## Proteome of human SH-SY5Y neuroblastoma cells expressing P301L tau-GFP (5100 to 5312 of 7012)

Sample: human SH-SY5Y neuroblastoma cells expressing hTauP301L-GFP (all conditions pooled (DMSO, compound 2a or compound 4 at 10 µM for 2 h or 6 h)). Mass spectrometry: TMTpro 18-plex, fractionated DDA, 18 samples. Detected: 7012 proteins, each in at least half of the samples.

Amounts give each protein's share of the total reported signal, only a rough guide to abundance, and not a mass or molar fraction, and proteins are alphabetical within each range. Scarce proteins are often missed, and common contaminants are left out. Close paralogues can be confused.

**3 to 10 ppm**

| Symbol | Name |
| --- | --- |
| ABCC10 | ATP-binding cassette sub-family C member 10 |
| ABCD2 | ATP-binding cassette sub-family D member 2 |
| ABT1 | Activator of basal transcription 1 |
| ACOX3 | Peroxisomal acyl-coenzyme A oxidase 3 |
| AKT1S1 | Proline-rich AKT1 substrate 1 |
| ANKRD11 | Ankyrin repeat domain-containing protein 11 |
| ANKRD40 | Ankyrin repeat domain-containing protein 40 |
| ANKRD44 | Serine/threonine-protein phosphatase 6 regulatory ankyrin repeat subunit B |
| ANKRD46 | Ankyrin repeat domain-containing protein 46 |
| APOOL | MICOS complex subunit MIC27 |
| ARHGAP23 | Rho GTPase-activating protein 23 |
| ARHGEF16 | Rho guanine nucleotide exchange factor 16 |
| ARID3B | AT-rich interactive domain-containing protein 3B |
| ARID4A | AT-rich interactive domain-containing protein 4A |
| ARMCX2 | Armadillo repeat-containing X-linked protein 2 |
| ARMH3 | Armadillo-like helical domain-containing protein 3 |
| ASAP2 | Arf-GAP with SH3 domain, ANK repeat and PH domain-containing protein 2 |
| ATAD5 | ATPase family AAA domain-containing protein 5 |
| ATG2B | Autophagy-related protein 2 homolog B |
| BCL2L1 | Bcl-2-like protein 1 |
| BET1 | BET1 homolog |
| BIRC2 | Baculoviral IAP repeat-containing protein 2 |
| BRSK1 | Serine/threonine-protein kinase BRSK1 |
| BSN | Protein bassoon |
| BUB1 | Mitotic checkpoint serine/threonine-protein kinase BUB1 |
| CAAP1 | Caspase activity and apoptosis inhibitor 1 |
| CALB1 | Calbindin |
| CALCOCO1 | Calcium-binding and coiled-coil domain-containing protein 1 |
| CAMKK2 | Calcium/calmodulin-dependent protein kinase kinase 2 |
| CAMSAP3 | Calmodulin-regulated spectrin-associated protein 3 |
| CAPN15 | Calpain-15 |
| CCM2 | Cerebral cavernous malformations 2 protein |
| CCNDBP1 | Cyclin-D1-binding protein 1 |
| CD9 | CD9 antigen |
| CDCA2 | Cell division cycle-associated protein 2 |
| CENPA | Histone H3-like centromeric protein A |
| CEP170B | Centrosomal protein of 170 kDa protein B |
| CEP250 | Centrosome-associated protein CEP250 |
| CHD6 | Chromodomain-helicase-DNA-binding protein 6 |
| CKAP2L | Cytoskeleton-associated protein 2-like |
| CNOT7 | CCR4-NOT transcription complex subunit 7 |
| CNTROB | Centrobin |
| COMMD10 | COMM domain-containing protein 10 |
| COQ8B | Atypical kinase COQ8B, mitochondrial |
| CPNE2 | Copine-2 |
| CYHR1 | Cysteine and histidine-rich protein 1 |
| DAPK3 | Death-associated protein kinase 3 |
| DCAF10 | DDB1- and CUL4-associated factor 10 |
| DCUN1D3 | DCN1-like protein 3 |
| DDR2 | Discoidin domain-containing receptor 2 |
| DENND4B | DENN domain-containing protein 4B |
| DHX34 | Probable ATP-dependent RNA helicase DHX34 |
| DLX6 | Homeobox protein DLX-6 |
| DNAJB5 | DnaJ homolog subfamily B member 5 |
| EEF2K | Eukaryotic elongation factor 2 kinase |
| EFR3B | Protein EFR3 homolog B |
| EIF2AK4 | eIF-2-alpha kinase GCN2 |
| ELMO2 | Engulfment and cell motility protein 2 |
| ELOVL1 | Very long chain fatty acid elongase 1 |
| EML1 | Echinoderm microtubule-associated protein-like 1 |
| EPB41L5 | Band 4.1-like protein 5 |
| ERCC8 | DNA excision repair protein ERCC-8 |
| ESCO2 | N-acetyltransferase ESCO2 |
| ESPL1 | Separin |
| FAM171A2 | Protein FAM171A2 |
| FAM234A | Protein FAM234A |
| FBXO17 | F-box only protein 17 |
| FOXRED2 | FAD-dependent oxidoreductase domain-containing protein 2 |
| FPGT | Fucose-1-phosphate guanylyltransferase |
| FRMD5 | FERM domain-containing protein 5 |
| FRYL | Protein furry homolog-like |
| GATAD1 | GATA zinc finger domain-containing protein 1 |
| GCH1 | GTP cyclohydrolase 1 |
| GDAP1L1 | Ganglioside-induced differentiation-associated protein 1-like 1 |
| GDPD1 | Lysophospholipase D GDPD1 |
| GEN1 | Flap endonuclease GEN homolog 1 |
| GOLGA7 | Golgin subfamily A member 7 |
| GPC6 | Glypican-6 |
| GRAMD4 | GRAM domain-containing protein 4 |
| GSTCD | Glutathione S-transferase C-terminal domain-containing protein |
| GTPBP8 | GTP-binding protein 8 |
| HAUS4 | HAUS augmin-like complex subunit 4 |
| HDAC4 | Histone deacetylase 4 |
| HECW2 | E3 ubiquitin-protein ligase HECW2 |
| HOMER1 | Homer protein homolog 1 |
| IFT52 | Intraflagellar transport protein 52 homolog |
| IGFBP2 | Insulin-like growth factor-binding protein 2 |
| INIP | SOSS complex subunit C |
| IQCB1 | IQ calmodulin-binding motif-containing protein 1 |
| ISCA2 | Iron-sulfur cluster assembly 2 homolog, mitochondrial |
| KAT5 | Histone acetyltransferase KAT5 |
| KIFAP3 | Kinesin-associated protein 3 |
| KIZ | Centrosomal protein kizuna |
| KLF16 | Krueppel-like factor 16 |
| KLHL25 | Kelch-like protein 25 |
| KLHL42 | Kelch-like protein 42 |
| LAMP2 | Lysosome-associated membrane glycoprotein 2 |
| LAMTOR1 | Ragulator complex protein LAMTOR1 |
| LIPE | Hormone-sensitive lipase |
| LRCH1 | Leucine-rich repeat and calponin homology domain-containing protein 1 |
| MAOA | Amine oxidase [flavin-containing] A |
| MAP2K5 | Dual specificity mitogen-activated protein kinase kinase 5 |
| MAP4K3 | Mitogen-activated protein kinase kinase kinase kinase 3 |
| MBOAT2 | Membrane-bound glycerophospholipid O-acyltransferase 2 |
| MDK | Midkine |
| MED13 | Mediator of RNA polymerase II transcription subunit 13 |
| MEIS2 | Homeobox protein Meis2 |
| METTL15 | 12S rRNA N(4)-cytidine methyltransferase METTL15 |
| MFAP2 | Microfibrillar-associated protein 2 |
| MPP3 | MAGUK p55 subfamily member 3 |
| MRPS14 | Small ribosomal subunit protein uS14m |
| MSANTD2 | Myb/SANT-like DNA-binding domain-containing protein 2 |
| MVB12A | Multivesicular body subunit 12A |
| MYLK | Myosin light chain kinase, smooth muscle |
| MYT1L | Myelin transcription factor 1-like protein |
| NAA30 | N-alpha-acetyltransferase 30 |
| NDE1 | Nuclear distribution protein nudE homolog 1 |
| NEPRO | Nucleolus and neural progenitor protein |
| NKAP | NF-kappa-B-activating protein |
| NOL3 | Nucleolar protein 3 |
| NR2C2AP | Nuclear receptor 2C2-associated protein |
| NR2F6 | Nuclear receptor subfamily 2 group F member 6 |
| NT5C3B | 7-methylguanosine phosphate-specific 5'-nucleotidase |
| NUMB | Protein numb homolog |
| ODF2 | Outer dense fiber protein 2 |
| OSGEPL1 | tRNA N6-adenosine threonylcarbamoyltransferase, mitochondrial |
| PAPOLG | Poly(A) polymerase gamma |
| PCTP | Phosphatidylcholine transfer protein |
| PDZD8 | PDZ domain-containing protein 8 |
| PEX6 | Peroxisomal ATPase PEX6 |
| PHKB | Phosphorylase b kinase regulatory subunit beta |
| PIGK | GPI-anchor transamidase |
| PIP4P1 | Type 1 phosphatidylinositol 4,5-bisphosphate 4-phosphatase |
| PITPNC1 | Cytoplasmic phosphatidylinositol transfer protein 1 |
| PLEKHG3 | Pleckstrin homology domain-containing family G member 3 |
| PLK4 | Serine/threonine-protein kinase PLK4 |
| PMF1 | Polyamine-modulated factor 1 |
| PNPLA8 | Calcium-independent phospholipase A2-gamma |
| POFUT2 | GDP-fucose protein O-fucosyltransferase 2 |
| POLR1G | DNA-directed RNA polymerase I subunit RPA34 |
| PON2 | Serum paraoxonase/arylesterase 2 |
| PPP1R35 | Protein phosphatase 1 regulatory subunit 35 |
| R3HCC1 | R3H and coiled-coil domain-containing protein 1 |
| RABL3 | Rab-like protein 3 |
| RAP2B | Ras-related protein Rap-2b |
| RAPGEF6 | Rap guanine nucleotide exchange factor 6 |
| RBM7 | RNA-binding protein 7 |
| RCHY1 | RING finger and CHY zinc finger domain-containing protein 1 |
| RCN3 | Reticulocalbin-3 |
| RECQL4 | ATP-dependent DNA helicase Q4 |
| RFX5 | DNA-binding protein RFX5 |
| RIDA | 2-iminobutanoate/2-iminopropanoate deaminase |
| RLIG1 | RNA ligase 1 |
| RRAGC | Ras-related GTP-binding protein C |
| SARDH | Sarcosine dehydrogenase, mitochondrial |
| SCYL3 | Protein-associating with the carboxyl-terminal domain of ezrin |
| SEC61G | Protein transport protein Sec61 subunit gamma |
| SELENOI | Ethanolaminephosphotransferase 1 |
| SENP5 | Sentrin-specific protease 5 |
| SH2B1 | SH2B adapter protein 1 |
| SH3D19 | SH3 domain-containing protein 19 |
| SLC1A4 | Neutral amino acid transporter A |
| SLC35F6 | Solute carrier family 35 member F6 |
| SMIM20 | Small integral membrane protein 20 |
| SMYD5 | Protein-lysine N-trimethyltransferase SMYD5 |
| SNX8 | Sorting nexin-8 |
| SORBS1 | Sorbin and SH3 domain-containing protein 1 |
| SPAG5 | Sperm-associated antigen 5 |
| SRGAP3 | SLIT-ROBO Rho GTPase-activating protein 3 |
| STAMBPL1 | AMSH-like protease |
| STARD7 | StAR-related lipid transfer protein 7, mitochondrial |
| STX17 | Syntaxin-17 |
| SULF2 | Extracellular sulfatase Sulf-2 |
| SYNGR2 | Synaptogyrin-2 |
| SYNJ1 | Synaptojanin-1 |
| TAF11 | Transcription initiation factor TFIID subunit 11 |
| TAF5L | TAF5-like RNA polymerase II p300/CBP-associated factor-associated factor 65 kDa subunit 5L |
| TBC1D17 | TBC1 domain family member 17 |
| TBC1D20 | TBC1 domain family member 20 |
| TBC1D22A | TBC1 domain family member 22A |
| TBC1D2B | TBC1 domain family member 2B |
| TCEA2 | Transcription elongation factor A protein 2 |
| TENT4B | Terminal nucleotidyltransferase 4B |
| TGFBRAP1 | Transforming growth factor-beta receptor-associated protein 1 |
| THUMPD2 | U6 snRNA (guanine-N(2))-methyltransferase THUMPD2 |
| TIMM17A | Mitochondrial import inner membrane translocase subunit Tim17-A |
| TMEM104 | Transmembrane protein 104 |
| TMEM205 | Transmembrane protein 205 |
| TMEM259 | Membralin |
| TRAPPC10 | Trafficking protein particle complex subunit 10 |
| TRMU | Mitochondrial tRNA-specific 2-thiouridylase 1 |
| TTC19 | Tetratricopeptide repeat protein 19, mitochondrial |
| TUSC3 | Dolichyl-diphosphooligosaccharide--protein glycosyltransferase subunit TUSC3 |
| TUT1 | Speckle targeted PIP5K1A-regulated poly(A) polymerase |
| UBE2B | Ubiquitin-conjugating enzyme E2 B |
| UNC119 | Protein unc-119 homolog A |
| UNG | Uracil-DNA glycosylase |
| UTP23 | rRNA-processing protein UTP23 homolog |
| VMA12 | Vacuolar ATPase assembly protein VMA12 |
| VMA22 | Vacuolar ATPase assembly protein VMA22 |
| VPS37C | Vacuolar protein sorting-associated protein 37C |
| WBP4 | WW domain-binding protein 4 |
| WDR45B | WD repeat domain phosphoinositide-interacting protein 3 |
| WDR7 | WD repeat-containing protein 7 |
| XIAP | E3 ubiquitin-protein ligase XIAP |
| YEATS2 | YEATS domain-containing protein 2 |
| ZBTB8OS | Protein archease |
| ZNF574 | Zinc finger protein 574 |
| ZNF655 | Zinc finger protein 655 |
| ZNF668 | Zinc finger protein 668 |
| ZNF768 | Zinc finger protein 768 |
| ZNF770 | Zinc finger protein 770 |
| ZNHIT6 | Box C/D snoRNA protein 1 |